CTSB Cathepsin B, Felis catus

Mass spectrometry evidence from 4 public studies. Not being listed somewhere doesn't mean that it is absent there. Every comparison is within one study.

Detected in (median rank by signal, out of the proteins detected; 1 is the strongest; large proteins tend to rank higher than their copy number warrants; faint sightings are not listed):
oocytes; #110 of 3200 (1 study)
renal cortex; #510 of 2600 (1 study)
renal medulla; #610 of 2400 (1 study)
brain; #590 of 1300 (1 study)
connective tissue; #1100 of 1800 (1 study)